## TEAD4 (Transcriptional enhancer factor TEF-3), Homo sapiens

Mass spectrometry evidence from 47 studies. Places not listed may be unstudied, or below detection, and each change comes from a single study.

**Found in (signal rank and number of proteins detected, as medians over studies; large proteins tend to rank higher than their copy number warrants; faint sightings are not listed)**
  SK-BR-3 cells; no. 2500 of 5700 (2 studies, 2300 to 2700)
  MIA PaCa-2 cells; no. 3300 of 6800 (3 studies, 3300 to 3900)
  SW480 cells; no. 3700 of 7900 (3 studies, 3500 to 3700)
  SW620 cells; no. 3700 of 7900 (1 study)
  LS1034 cells; no. 4100 of 7900 (1 study)
  OVCAR-8 cells; no. 3600 of 6000 (1 study)
  trophectoderm-like cells; no. 4500 of 8600 (1 study)
  induced pluripotent stem cells; no. 4300 of 7900 (6 studies, 3000 to 5400)
  HepG2 cells; no. 4500 of 7800 (3 studies, 2900 to 5900)
  HEK293 cells; no. 4800 of 8800 (4 studies, 4300 to 5500)
  1321N1 cells; no. 5300 of 11000 (1 study)
  HMC3 cells; no. 4800 of 8200 (1 study)
  MDA-MB-231 cells; no. 4600 of 7500 (2 studies, 3900 to 5200)
  Flp-In T-REx 293 cells; no. 4900 of 8300 (1 study)
  embryonic stem cells; no. 4500 of 7200 (3 studies, 3200 to 5900)
  U2OS cells; no. 4900 of 8000 (1 study)
  HEK293T cells; no. 4900 of 7300 (1 study)
  BT-474 cells; no. 5200 of 7700 (2 studies, 3600 to 6800)
  PSN1 cells; no. 5900 of 8900 (1 study)
  HaCaT cells; no. 5800 of 8400 (1 study)
  PANC-1 cells; no. 5900 of 8600 (1 study)
  SW1463 cells; no. 5900 of 8600 (1 study)
  embryoid bodies; no. 6100 of 8900 (1 study)
  LS180 cells; no. 7000 of 11000 (1 study)
  iPSC-derived cardiomyocytes; no. 7500 of 11000 (1 study)

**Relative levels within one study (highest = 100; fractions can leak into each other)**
  SK-BR-3 cells 100, HCC1937 cells 78, HCC1954 cells 74, HCC1187 cells 70, down to BT-549 cells 42
  CAL-51 cells 100, T47D cells 77, SUM149PT cells 66, BT-20 cells 54, down to HCC1419 cells 37
  HAL-01 cells 100, 697 cells 71, A3 cells 60, SEM cells 55, down to COG-LL-332h cells 8

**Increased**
  hypoxia (1% O2, 1 week) vs normoxia (21% O2) [human HEK293 wild-type cells]: 4.1x (n=3)
  squamous cell carcinoma vs adenocarcinoma [early-stage non-small cell lung cancer tumours]: 1.3x (n=32)

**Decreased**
  embryoid body differentiation vs undifferentiated stem cells [embryoid bodies differentiated from human HS980 embryonic stem cells vs human HS980 embryonic stem cells]: 1.5x (n=3)
  gefitinib-resistant HCC827/GR vs parental HCC827 [human HCC827 lung adenocarcinoma cells]: quantified only in HCC827 parental (n=3)
  chronic heat stress 39 °C for 4 days vs 37 °C, wild type [human HEK293T cells]: 1.5x (n=3)
  chronic heat stress 39 °C for 1 day vs 37 °C, Hsp90α knockout [human HEK293T cells]: 2x (n=3)
  chronic heat stress 39 °C for 4 days vs 37 °C, Hsp90α knockout [human HEK293T cells]: 1.8x (n=3)
  chronic heat stress 39 °C for 4 days vs 37 °C, Hsp90β knockout [human HEK293T cells]: 2x (n=3)
  10 mM FAC with copper vs untreated [human Huh7 hepatoma cells]: 1.6x (n=4)
  DMAG-17 (3 days) vs untreated [proliferative early-passage human IMR90 lung fibroblasts]: quantified only in untreated (n=3)
  serum starvation (0.01% FBS, 1 day) vs complete medium [proliferative early-passage human IMR90 lung fibroblasts]: quantified only in untreated (n=3)
  day 7 of neuronal induction vs undifferentiated iPSCs [human iPSC-derived cells carrying doxycycline-inducible NGN2, cultured feeder-free]: quantified only in iPSC (n=3)
  day 14 of neuronal induction vs undifferentiated iPSCs [human iPSC-derived cells carrying doxycycline-inducible NGN2, cultured feeder-free]: quantified only in iPSC (n=3)
  iPSC-derived endothelial cells (day 21) vs undifferentiated iPSCs [human iPSC-derived endothelial cells vs human induced pluripotent stem cells]: 7.1x (n=3)
  day 17 of differentiation vs day 0 [human induced pluripotent stem cells differentiated into keratinocytes in culture]: 5x (n=5)
  TGF-β1 (10 days) vs untreated [human MCF10A cells]: 2.2x (n=2)
  long-term estrogen-deprived (LTED) vs parental, both serum-starved and unstimulated [human MCF7 breast cancer cells]: 4x (n=3)
  long-term estrogen-deprived (LTED) cells in their own estrogen-free medium vs parental cells in normal medium [human MCF7 breast cancer cells]: 2.5x (n=3)
  long-term estrogen deprivation vs parental regular medium [human MCF7 breast cancer cells]: 2.9x (n=3)
  palbociclib (7 days) vs DMSO, in serum-containing medium [human MDA-MB-231 breast cancer cells]: 4x (n=2)
  palbociclib (7 days) vs DMSO, serum-free medium for the last 24 h [human MDA-MB-231 breast cancer cells]: 2.8x (n=3)
  radioresistant vs parental (radiosensitive) [human MDA-MB-231 triple-negative breast cancer cells]: 1.7x (n=3)
  2% DMSO vs N2B27 medium without DMSO [human naive pluripotent stem cells differentiated in 2D culture toward trophectoderm]: 1.7x

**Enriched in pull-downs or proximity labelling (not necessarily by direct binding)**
  FLAG-YAP S127A pull-down vs GFP control pull-down [anti-FLAG pull-downs from human umbilical vein endothelial cells (HUVECs) transduced with adenovirus]: quantified only in YAP bait (n=3)

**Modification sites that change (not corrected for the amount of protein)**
  S253 phosphorylation (Q15561): 10% serum (10 min) vs untreated [human HepG2 cells]: 11x higher (n=4)